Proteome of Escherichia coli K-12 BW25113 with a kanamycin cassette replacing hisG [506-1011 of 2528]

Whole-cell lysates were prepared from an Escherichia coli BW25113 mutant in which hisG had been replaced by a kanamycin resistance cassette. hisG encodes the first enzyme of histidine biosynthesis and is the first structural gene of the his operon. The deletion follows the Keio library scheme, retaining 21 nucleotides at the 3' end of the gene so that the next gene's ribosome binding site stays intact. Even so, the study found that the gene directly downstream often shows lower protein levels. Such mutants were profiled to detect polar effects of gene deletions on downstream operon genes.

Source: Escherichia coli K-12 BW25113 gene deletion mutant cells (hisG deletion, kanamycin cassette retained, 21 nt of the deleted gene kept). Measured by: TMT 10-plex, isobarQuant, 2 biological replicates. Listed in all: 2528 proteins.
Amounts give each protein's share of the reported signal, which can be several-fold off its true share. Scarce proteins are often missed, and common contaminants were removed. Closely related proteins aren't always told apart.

Gene name,Name,Share (ppm)
uxaC,Uronate isomerase,510
ubiE,Ubiquinone/menaquinone biosynthesis C-methyltransferase UbiE,510
cyoA,Cytochrome bo(3) ubiquinol oxidase subunit 2,510
dcrB,Inner membrane lipoprotein DcrB,510
nadC,Nicotinate-nucleotide pyrophosphorylase [carboxylating],510
mrcA,Penicillin-binding protein 1A,510
cra,Catabolite repressor/activator,510
asnA,Aspartate--ammonia ligase,510
tolB,Tol-Pal system protein TolB,510
dxs,1-deoxy-D-xylulose-5-phosphate synthase,510
mukF,Chromosome partition protein MukF,510
tamB,Translocation and assembly module subunit TamB,510
glk,Glucokinase,500
luxS,S-ribosylhomocysteine lyase,500
selD,"Selenide, water dikinase",500
ycaO,Ribosomal protein S12 methylthiotransferase accessory factor YcaO,500
nagB,Glucosamine-6-phosphate deaminase,500
lepB,Signal peptidase I,500
yeiP,Elongation factor P-like protein,500
hemB,Delta-aminolevulinic acid dehydratase,490
ucpA,Oxidoreductase UcpA,490
hemX,Protein HemX,490
gcvT,Aminomethyltransferase,490
galE,UDP-glucose 4-epimerase,490
uvrD,DNA helicase II,490
pqiB,Intermembrane transport protein PqiB,490
ldhA,D-lactate dehydrogenase,490
minE,Cell division topological specificity factor,490
glcB,Malate synthase G,490
ygiF,Inorganic triphosphatase,490
sdaB,L-serine dehydratase 2,490
pspA,Phage shock protein A,480
mprA,Transcriptional repressor MprA,480
ltaE,Low specificity L-threonine aldolase,480
dacC,D-alanyl-D-alanine carboxypeptidase DacC,480
uxuB,D-mannonate oxidoreductase,470
borD,Prophage lipoprotein Bor homolog,470
mscK,Mechanosensitive channel MscK,470
gor,Glutathione reductase,470
glyQ,Glycine--tRNA ligase alpha subunit,470
ptsP,Phosphoenolpyruvate-dependent phosphotransferase system,460
pstS,Phosphate-binding protein PstS,460
ubiT,Ubiquinone biosynthesis accessory factor UbiT,460
metL,Bifunctional aspartokinase/homoserine dehydrogenase 2,460
aroG,"Phospho-2-dehydro-3-deoxyheptonate aldolase, Phe-sensitive",460
gshB,Glutathione synthetase,460
srlE,PTS system glucitol/sorbitol-specific EIIB component,460
pstB,Phosphate import ATP-binding protein PstB,460
yqjC,Protein YqjC,460
glmU,Bifunctional protein GlmU,460
kdsB,3-deoxy-manno-octulosonate cytidylyltransferase,460
galM,Aldose 1-epimerase,460
proB,Glutamate 5-kinase,450
add,Adenosine deaminase,450
srlD,Sorbitol-6-phosphate 2-dehydrogenase,450
iscA,Iron-binding protein IscA,450
dxr,1-deoxy-D-xylulose 5-phosphate reductoisomerase,450
nrdB,Ribonucleoside-diphosphate reductase 1 subunit beta,440
pyrH,Uridylate kinase,440
ptsH,Phosphocarrier protein HPr,440
glpB,Anaerobic glycerol-3-phosphate dehydrogenase subunit B,440
nanY,"2,7-anhydro-N-acetylneuraminate hydratase",440
hemN,Oxygen-independent coproporphyrinogen III oxidase,440
katE,Catalase HPII,440
rluD,Ribosomal large subunit pseudouridine synthase D,440
exuR,Exu regulon transcriptional regulator,440
modA,Molybdate-binding protein ModA,440
rimM,Ribosome maturation factor RimM,430
yggS,Pyridoxal phosphate homeostasis protein,430
yeeN,Probable transcriptional regulatory protein YeeN,430
mnmA,tRNA-specific 2-thiouridylase MnmA,430
yhbY,RNA-binding protein YhbY,430
gmhA,Phosphoheptose isomerase,430
wrbA,NAD(P)H dehydrogenase (quinone),430
serB,Phosphoserine phosphatase,430
rluF,Dual-specificity RNA pseudouridine synthase RluF,430
yjhU,Uncharacterized transcriptional regulator YjhU,430
ygiN,Probable quinol monooxygenase YgiN,430
fabD,Malonyl CoA-acyl carrier protein transacylase,430
glgC,Glucose-1-phosphate adenylyltransferase,430
dapA,4-hydroxy-tetrahydrodipicolinate synthase,430
ppk,Polyphosphate kinase,430
fur,Ferric uptake regulation protein,430
mrr,Type IV methyl-directed restriction enzyme EcoKMrr,430
talA,Transaldolase A,430
nadE,NH(3)-dependent NAD(+) synthetase,430
mdoH,Glucans biosynthesis glucosyltransferase H,430
speG,Spermidine N(1)-acetyltransferase,430
dkgA,Methylglyoxal reductase DkgA,420
rng,Ribonuclease G,420
sdaC,Serine transporter SdaC,420
potA,Spermidine/putrescine import ATP-binding protein PotA,420
glnB,Nitrogen regulatory protein P-II 1,420
dapB,4-hydroxy-tetrahydrodipicolinate reductase,420
yfbU,UPF0304 protein YfbU,420
ydcL,Uncharacterized lipoprotein YdcL,420
thyA,Thymidylate synthase,420
rsxC,Ion-translocating oxidoreductase complex subunit C,420
nrfA,Cytochrome c-552,420
pncB,Nicotinate phosphoribosyltransferase,420
pyrC,Dihydroorotase,420
acpP,Acyl carrier protein,420
rlmN,Dual-specificity RNA methyltransferase RlmN,420
slt,Soluble lytic murein transglycosylase,420
fruB,Multiphosphoryl transfer protein,420
yeeZ,Protein YeeZ,420
yajC,Sec translocon accessory complex subunit YajC,410
nuoI,NADH-quinone oxidoreductase subunit I,410
wecB,UDP-N-acetylglucosamine 2-epimerase,410
atpH,ATP synthase subunit delta,410
ihfA,Integration host factor subunit alpha,410
nagA,N-acetylglucosamine-6-phosphate deacetylase,410
yhiI,Uncharacterized protein YhiI,410
folD,Bifunctional protein FolD,410
tolA,Tol-Pal system protein TolA,410
purM,Phosphoribosylformylglycinamidine cyclo-ligase,400
fldA,Flavodoxin 1,400
kdgK,2-dehydro-3-deoxygluconokinase,400
orn,Oligoribonuclease,400
thrC,Threonine synthase,400
iadA,Isoaspartyl dipeptidase,400
lexA,LexA repressor,400
yjdM,Protein YjdM,400
selB,Selenocysteine-specific elongation factor,400
lrp,Leucine-responsive regulatory protein,400
yibN,Uncharacterized protein YibN,390
rpe,Ribulose-phosphate 3-epimerase,390
nikA,Nickel-binding periplasmic protein,390
zapG,Z-ring associated protein G,390
ddlB,D-alanine--D-alanine ligase B,390
letB,Lipophilic envelope-spanning tunnel protein B,390
ybhC,Putative acyl-CoA thioester hydrolase YbhC,390
mtlA,PTS system mannitol-specific EIICBA component,390
trhP,tRNA hydroxylation protein P,390
betB,Betaine aldehyde dehydrogenase,390
grxB,Glutaredoxin 2,390
dnaA,Chromosomal replication initiator protein DnaA,390
grxC,Glutaredoxin 3,390
sdaA,L-serine dehydratase 1,390
ubiK,Ubiquinone biosynthesis accessory factor UbiK,390
ygjR,Uncharacterized oxidoreductase YgjR,390
tldD,Metalloprotease TldD,390
dnaN,Beta sliding clamp,390
pheA,Bifunctional chorismate mutase/prephenate dehydratase,390
slyD,FKBP-type peptidyl-prolyl cis-trans isomerase SlyD,380
dhaM,"PEP-dependent dihydroxyacetone kinase, phosphoryl donor subunit DhaM",380
yfgM,Ancillary SecYEG translocon subunit,380
evgA,DNA-binding transcriptional activator EvgA,380
iscU,Iron-sulfur cluster assembly scaffold protein IscU,380
pyrF,Orotidine 5'-phosphate decarboxylase,380
yedD,Uncharacterized lipoprotein YedD,380
pepP,Xaa-Pro aminopeptidase,380
ilvB,Acetolactate synthase isozyme 1 large subunit,380
fruK,1-phosphofructokinase,380
speB,Agmatinase,380
garR,2-hydroxy-3-oxopropionate reductase,380
thiB,Thiamine-binding periplasmic protein,380
uspE,Universal stress protein E,380
pdxH,Pyridoxine/pyridoxamine 5'-phosphate oxidase,380
dnaX,DNA polymerase III subunit tau,380
sohB,Probable protease SohB,380
gabD,Succinate-semialdehyde dehydrogenase [NADP(+)] GabD,380
manA,Mannose-6-phosphate isomerase,380
gss,Bifunctional glutathionylspermidine synthetase/amidase,380
ihfB,Integration host factor subunit beta,380
rdgC,Recombination-associated protein RdgC,380
ilvD,Dihydroxy-acid dehydratase,370
ushA,Protein UshA,370
crl,Sigma factor-binding protein Crl,370
pyrI,Aspartate carbamoyltransferase regulatory chain,370
engB,Probable GTP-binding protein EngB,370
pepT,Peptidase T,370
hflX,GTPase HflX,370
queF,NADPH-dependent 7-cyano-7-deazaguanine reductase,370
hfq,RNA-binding protein Hfq,370
xthA,Exodeoxyribonuclease III,360
ftsI,"Peptidoglycan D,D-transpeptidase FtsI",360
gcd,Quinoprotein glucose dehydrogenase,360
hmp,Flavohemoprotein,360
lysC,Lysine-sensitive aspartokinase 3,360
pfkB,ATP-dependent 6-phosphofructokinase isozyme 2,360
trxA,Thioredoxin 1,360
cmoA,Carboxy-S-adenosyl-L-methionine synthase,360
truB,tRNA pseudouridine synthase B,360
aroH,"Phospho-2-dehydro-3-deoxyheptonate aldolase, Trp-sensitive",360
degQ,Periplasmic pH-dependent serine endoprotease DegQ,360
yadG,Uncharacterized ABC transporter ATP-binding protein YadG,360
tyrR,HTH-type transcriptional regulatory protein TyrR,360
cmk,Cytidylate kinase,360
asnB,Asparagine synthetase B [glutamine-hydrolyzing],360
map,Methionine aminopeptidase,360
hemY,Protein HemY,360
dnaE,DNA polymerase III subunit alpha,360
garD,Galactarate dehydratase (L-threo-forming),350
purR,HTH-type transcriptional repressor PurR,350
truD,tRNA pseudouridine synthase D,350
ppx,Exopolyphosphatase,350
rnc,Ribonuclease 3,350
argG,Argininosuccinate synthase,350
rsmH,Ribosomal RNA small subunit methyltransferase H,350
ubiG,Ubiquinone biosynthesis O-methyltransferase,350
hemE,Uroporphyrinogen decarboxylase,350
ribE,"6,7-dimethyl-8-ribityllumazine synthase",350
nfsA,Oxygen-insensitive NADPH nitroreductase,350
glpT,Glycerol-3-phosphate transporter,350
ndk,Nucleoside diphosphate kinase,350
gltI,Glutamate/aspartate import solute-binding protein,350
murQ,N-acetylmuramic acid 6-phosphate etherase,350
yihI,Der GTPase-activating protein YihI,350
nemA,N-ethylmaleimide reductase,350
nmpC,Putative outer membrane porin protein NmpC,350
cpxR,Transcriptional regulatory protein CpxR,350
yjjI,Uncharacterized protein YjjI,340
ribF,Bifunctional riboflavin kinase/FMN adenylyltransferase,340
panD,Aspartate 1-decarboxylase,340
uspF,Universal stress protein F,340
pntB,NAD(P) transhydrogenase subunit beta,340
ycbX,Uncharacterized protein YcbX,340
yhhX,Uncharacterized oxidoreductase YhhX,340
hexR,HTH-type transcriptional regulator HexR,340
ribD,Riboflavin biosynthesis protein RibD,340
gudD,Glucarate dehydratase,340
gldA,Glycerol dehydrogenase,340
lplA,Lipoate-protein ligase A,340
glnQ,Glutamine transport ATP-binding protein GlnQ,340
dsbC,Thiol:disulfide interchange protein DsbC,340
tdk,Thymidine kinase,340
gpmB,Probable phosphoglycerate mutase GpmB,340
rph,Truncated inactive ribonuclease PH,340
murD,UDP-N-acetylmuramoylalanine--D-glutamate ligase,340
yqhD,NADPH-dependent aldehyde reductase YqhD,340
trmA,tRNA/tmRNA (uracil-C(5))-methyltransferase,340
era,GTPase Era,340
purD,Phosphoribosylamine--glycine ligase,340
uvrB,UvrABC system protein B,340
ydhQ,Protein YdhQ,340
trpB,Tryptophan synthase beta chain,340
frsA,Esterase FrsA,330
dolP,Outer membrane lipoprotein DolP,330
ftsA,Cell division protein FtsA,330
ybiB,Uncharacterized protein YbiB,330
pflA,Pyruvate formate-lyase 1-activating enzyme,330
trmD,tRNA (guanine-N(1)-)-methyltransferase,330
yeaD,Putative glucose-6-phosphate 1-epimerase,330
tolQ,Tol-Pal system protein TolQ,330
dusA,tRNA-dihydrouridine(20/20a) synthase,330
arcB,Aerobic respiration control sensor protein ArcB,330
xseA,Exodeoxyribonuclease 7 large subunit,330
glnD,Bifunctional uridylyltransferase/uridylyl-removing enzyme,330
yciO,Uncharacterized protein YciO,330
yggE,Uncharacterized protein YggE,330
coaA,Pantothenate kinase,330
narJ,Nitrate reductase molybdenum cofactor assembly chaperone NarJ,330
cirA,Colicin I receptor,330
cfa,Cyclopropane-fatty-acyl-phospholipid synthase,330
lptE,LPS-assembly lipoprotein LptE,330
secB,Protein-export protein SecB,330
asmA,Protein AsmA,320
ycdX,Probable phosphatase YcdX,320
fiu,Catecholate siderophore receptor Fiu,320
dcp,Dipeptidyl carboxypeptidase,320
rlmG,Ribosomal RNA large subunit methyltransferase G,320
rlmD,23S rRNA (uracil(1939)-C(5))-methyltransferase RlmD,320
lolA,Outer-membrane lipoprotein carrier protein,320
msrB,Peptide methionine sulfoxide reductase MsrB,320
gatA,PTS system galactitol-specific EIIA component,320
rlhA,23S rRNA 5-hydroxycytidine C2501 synthase,320
oxyR,DNA-binding transcriptional dual regulator OxyR,320
ybgI,GTP cyclohydrolase 1 type 2 homolog,320
can,Carbonic anhydrase 2,320
uspA,Universal stress protein A,320
purU,Formyltetrahydrofolate deformylase,320
fdnH,"Formate dehydrogenase, nitrate-inducible, iron-sulfur subunit",320
rodZ,Cytoskeleton protein RodZ,320
rna,Ribonuclease I,320
trkA,Trk system potassium uptake protein TrkA,320
topB,DNA topoisomerase 3,320
rlmJ,Ribosomal RNA large subunit methyltransferase J,310
alaA,Glutamate-pyruvate aminotransferase AlaA,310
ybjX,Uncharacterized protein YbjX,310
nanK,N-acetylmannosamine kinase,310
darP,Dual-action ribosomal maturation protein DarP,310
thrB,Homoserine kinase,310
lpxM,Lipid A biosynthesis myristoyltransferase,310
folX,Dihydroneopterin triphosphate 2'-epimerase,310
serA,D-3-phosphoglycerate dehydrogenase,310
rpoN,RNA polymerase sigma-54 factor,310
trmJ,tRNA (cytidine/uridine-2'-O-)-methyltransferase TrmJ,310
cysG,Siroheme synthase,310
argD,Acetylornithine/succinyldiaminopimelate aminotransferase,310
ynfB,UPF0482 protein YnfB,310
tyrB,Aromatic-amino-acid aminotransferase,300
yiaF,Uncharacterized protein YiaF,300
waaS,Lipopolysaccharide core biosynthesis protein WaaS,300
fumC,Fumarate hydratase class II,300
ispF,"2-C-methyl-D-erythritol 2,4-cyclodiphosphate synthase",300
def,Peptide deformylase,300
ribA,GTP cyclohydrolase-2,300
rsmB,Ribosomal RNA small subunit methyltransferase B,300
malT,HTH-type transcriptional regulator MalT,300
gpsA,Glycerol-3-phosphate dehydrogenase [NAD(P)+],300
nfo,Endonuclease 4,300
lptA,Lipopolysaccharide export system protein LptA,300
ycfP,UPF0227 protein YcfP,300
yidA,Sugar phosphatase YidA,300
ftsK,DNA translocase FtsK,300
dapE,Succinyl-diaminopimelate desuccinylase,300
proXp-y,Multifunctional Ser/Thr-tRNA deacylase ProXp-y,300
grxD,Glutaredoxin 4,290
cysQ,"3'(2'),5'-bisphosphate nucleotidase CysQ",290
feoB,Fe(2+) transporter FeoB,290
amiC,N-acetylmuramoyl-L-alanine amidase AmiC,290
folE,GTP cyclohydrolase 1,290
prmB,Ribosomal protein uL3 glutamine methyltransferase,290
psd,Phosphatidylserine decarboxylase proenzyme,290
nanE,Putative N-acetylmannosamine-6-phosphate 2-epimerase,290
nagC,DNA-binding transcriptional dual regulator NagC,290
aas,Bifunctional protein Aas,290
phoU,Phosphate-specific transport system accessory protein PhoU,290
ydcH,Uncharacterized protein YdcH,290
ydjF,Uncharacterized HTH-type transcriptional regulator YdjF,290
ribB,"3,4-dihydroxy-2-butanone 4-phosphate synthase",290
mscM,Miniconductance mechanosensitive channel MscM,290
gph,Phosphoglycolate phosphatase,290
yeaG,Serine/threonine kinase YeaG,290
coaBC,Coenzyme A biosynthesis bifunctional protein CoaBC,290
fdoH,Formate dehydrogenase-O iron-sulfur subunit,290
yajG,Uncharacterized lipoprotein YajG,290
narL,Nitrate/nitrite response regulator protein NarL,290
cbpA,Curved DNA-binding protein,290
ynjE,Thiosulfate sulfurtransferase YnjE,280
apaH,Bis(5'-nucleosyl)-tetraphosphatase [symmetrical],280
preA,NAD-dependent dihydropyrimidine dehydrogenase subunit PreA,280
roxA,Ribosomal protein uL16 3-hydroxylase,280
glgA,Glycogen synthase,280
sseA,3-mercaptopyruvate sulfurtransferase,280
emrA,Multidrug export protein EmrA,280
malM,Maltose operon periplasmic protein,280
panB,3-methyl-2-oxobutanoate hydroxymethyltransferase,280
ybaB,Nucleoid-associated protein YbaB,280
mltG,Endolytic murein transglycosylase,280
uvrC,UvrABC system protein C,280
nagD,Ribonucleotide monophosphatase NagD,280
rlmB,23S rRNA (guanosine-2'-O-)-methyltransferase RlmB,280
ybiS,"Probable L,D-transpeptidase YbiS",280
relA,GTP pyrophosphokinase,280
tatA,Sec-independent protein translocase protein TatA,270
yhdP,Intermembrane phospholipid transporter YhdP,270
moaB,Molybdenum cofactor biosynthesis protein B,270
mdaB,NADPH:quinone oxidoreductase MdaB,270
dnaG,DNA primase,270
pyrD,Dihydroorotate dehydrogenase (quinone),270
preT,NAD-dependent dihydropyrimidine dehydrogenase subunit PreT,270
menC,o-succinylbenzoate synthase,270
rraA,Regulator of ribonuclease activity A,270
mcrB,Type IV methyl-directed restriction enzyme EcoKMcrB subunit,270
ydcY,Uncharacterized protein YdcY,270
araF,L-arabinose-binding periplasmic protein,270
fmt,Methionyl-tRNA formyltransferase,270
bepA,Beta-barrel assembly-enhancing protease,270
ydiJ,D-2-hydroxyglutarate dehydrogenase,270
uvrY,Response regulator UvrY,270
hisI,Histidine biosynthesis bifunctional protein HisIE,270
tehB,Tellurite methyltransferase,260
ytfQ,Galactofuranose-binding protein YtfQ,260
frmA,S-(hydroxymethyl)glutathione dehydrogenase,260
gsk,Guanosine-inosine kinase,260
radA,DNA repair protein RadA,260
oppD,Oligopeptide transport ATP-binding protein OppD,260
pqqU,Pyrroloquinoline quinone transporter,260
dsbG,Thiol:disulfide interchange protein DsbG,260
lptG,Lipopolysaccharide export system permease protein LptG,260
gloA,Lactoylglutathione lyase,260
malF,Maltose/maltodextrin transport system permease protein MalF,260
rcsF,Outer membrane lipoprotein RcsF,260
selA,L-seryl-tRNA(Sec) selenium transferase,260
hxpB,Hexitol phosphatase B,260
ycbZ,Putative Lon protease homolog,260
dhaK,"PEP-dependent dihydroxyacetone kinase, dihydroxyacetone-binding subunit DhaK",260
hisH,Imidazole glycerol phosphate synthase subunit HisH,260
mreC,Cell shape-determining protein MreC,260
folC,Dihydrofolate synthase/folylpolyglutamate synthase,260
folB,Dihydroneopterin aldolase,260
ytfJ,Uncharacterized protein YtfJ,260
yiiM,Protein YiiM,260
gatC,PTS system galactitol-specific EIIC component,260
nudE,ADP compounds hydrolase NudE,260
cueO,Multicopper oxidase CueO,260
pqqL,Probable zinc protease PqqL,250
udk,Uridine kinase,250
eptC,Phosphoethanolamine transferase EptC,250
dhaL,"PEP-dependent dihydroxyacetone kinase, ADP-binding subunit DhaL",250
murB,UDP-N-acetylenolpyruvoylglucosamine reductase,250
modE,DNA-binding transcriptional dual regulator ModE,250
yggX,Probable Fe(2+)-trafficking protein,250
wecE,"dTDP-4-amino-4,6-dideoxygalactose transaminase",250
cpoB,Cell division coordinator CpoB,250
gdhA,NADP-specific glutamate dehydrogenase,250
dadX,"Alanine racemase, catabolic",250
spy,Periplasmic chaperone Spy,250
tktB,Transketolase 2,250
moaE,Molybdopterin synthase catalytic subunit,250
prfA,Peptide chain release factor RF1,250
yfdH,Prophage bactoprenol glucosyl transferase homolog,250
gpr,L-glyceraldehyde 3-phosphate reductase,250
edd,Phosphogluconate dehydratase,250
poxB,Pyruvate dehydrogenase [ubiquinone],250
nfuA,Fe/S biogenesis protein NfuA,250
aphA,Class B acid phosphatase,250
wecC,UDP-N-acetyl-D-mannosamine dehydrogenase,250
rpmH,Large ribosomal subunit protein bL34,250
yqjI,Transcriptional regulator YqjI,240
hisA,1-(5-phosphoribosyl)-5-[(5-phosphoribosylamino)methylideneamino] imidazole-4-carboxamide isomerase,240
lptB,Lipopolysaccharide export system ATP-binding protein LptB,240
rcsD,Phosphotransferase RcsD,240
rihA,Pyrimidine-specific ribonucleoside hydrolase RihA,240
tmk,Thymidylate kinase,240
rpmD,Large ribosomal subunit protein uL30,240
nuoE,NADH-quinone oxidoreductase subunit E,240
zapB,Cell division protein ZapB,240
galT,Galactose-1-phosphate uridylyltransferase,240
epd,D-erythrose-4-phosphate dehydrogenase,240
lolD,Lipoprotein-releasing system ATP-binding protein LolD,240
yceI,Protein YceI,240
yjiA,Zinc chaperone YjiA,240
aroC,Chorismate synthase,240
rdgB,dITP/XTP pyrophosphatase,240
elbB,Glyoxalase ElbB,240
pdxY,Pyridoxal kinase PdxY,240
mog,Molybdopterin adenylyltransferase,240
btsT,Pyruvate/proton symporter BtsT,240
yaiL,Uncharacterized protein YaiL,240
trmB,tRNA (guanine-N(7)-)-methyltransferase,240
rlpA,Endolytic peptidoglycan transglycosylase RlpA,240
waaU,Putative lipopolysaccharide heptosyltransferase 4,240
hslO,33 kDa chaperonin,240
azoR,FMN-dependent NADH:quinone oxidoreductase,240
htrL,Protein HtrL,240
znuA,High-affinity zinc uptake system protein ZnuA,240
yihD,Protein YihD,240
sapA,Probable ABC transporter periplasmic-binding protein SapA,240
creA,Protein CreA,240
rfbD,dTDP-4-dehydrorhamnose reductase,240
waaG,Lipopolysaccharide glucosyltransferase WaaG,230
uacR,Putative uric acid sigma-54-dependent transcriptional regulator UacR,230
lpxD,UDP-3-O-(3-hydroxymyristoyl)glucosamine N-acyltransferase,230
zapD,Cell division protein ZapD,230
ibpA,Small heat shock protein IbpA,230
gatB,PTS system galactitol-specific EIIB component,230
argH,Argininosuccinate lyase,230
rffH,Glucose-1-phosphate thymidylyltransferase 2,230
smpB,SsrA-binding protein,230
ilvE,Branched-chain-amino-acid aminotransferase,230
nlpE,Lipoprotein NlpE,230
glgB,"1,4-alpha-glucan branching enzyme GlgB",230
rlmH,Ribosomal RNA large subunit methyltransferase H,230
phoP,Transcriptional regulatory protein PhoP,230
acs,Acetyl-coenzyme A synthetase,230
nlpD,Murein hydrolase activator NlpD,230
accB,Biotin carboxyl carrier protein of acetyl-CoA carboxylase,230
ispA,Farnesyl diphosphate synthase,230
yhaM,UPF0597 protein YhaM,230
purF,Amidophosphoribosyltransferase,230
moaC,Cyclic pyranopterin monophosphate synthase,230
ydhF,Oxidoreductase YdhF,230
aroD,3-dehydroquinate dehydratase,230
ydjA,Putative NAD(P)H nitroreductase YdjA,230
nuoJ,NADH-quinone oxidoreductase subunit J,230
ykgE,Uncharacterized protein YkgE,230
waaY,Lipopolysaccharide core heptose(II) kinase WaaY,230
glpF,Glycerol uptake facilitator protein,230
murG,UDP-N-acetylglucosamine--N-acetylmuramyl-(pentapeptide) pyrophosphoryl-undecaprenol N-acetylglucosamine transferase,230
yfaY,NMN amidohydrolase-like protein YfaY,230
pepE,Peptidase E,230
yibL,Uncharacterized protein YibL,230
alaC,Glutamate-pyruvate aminotransferase AlaC,230
rseP,Regulator of sigma-E protease RseP,230
yfgD,Uncharacterized protein YfgD,230
argT,Lysine/arginine/ornithine-binding periplasmic protein,230
pitA,Low-affinity inorganic phosphate transporter PitA,230
nanT,Sialic acid transporter NanT,230
tas,Protein tas,230
waaQ,Lipopolysaccharide heptosyltransferase 3,220
amn,AMP nucleosidase,220
frdC,Fumarate reductase subunit C,220
birA,Bifunctional ligase/repressor BirA,220
spoT,Bifunctional (p)ppGpp synthase/hydrolase SpoT,220
paeA,Polyamine export protein,220
nrdR,Transcriptional repressor NrdR,220
yciK,Uncharacterized oxidoreductase YciK,220
truA,tRNA pseudouridine synthase A,220
rimP,Ribosome maturation factor RimP,220
malY,Protein MalY,220
waaF,Lipopolysaccharide heptosyltransferase 2,220
lrhA,Probable HTH-type transcriptional regulator LrhA,220
lpxA,Acyl-[acyl-carrier-protein]--UDP-N-acetylglucosamine O-acyltransferase,220
rstA,Transcriptional regulatory protein RstA,220
mltA,Membrane-bound lytic murein transglycosylase A,220
yjiM,Putative dehydratase subunit YjiM,220
wbbJ,Putative lipopolysaccharide biosynthesis O-acetyl transferase WbbJ,220
cysB,HTH-type transcriptional regulator CysB,220
ribC,Riboflavin synthase,220
trhO,tRNA uridine(34) hydroxylase,220
avtA,Valine--pyruvate aminotransferase,220
hcp,Hydroxylamine reductase,220
rsmA,Ribosomal RNA small subunit methyltransferase A,220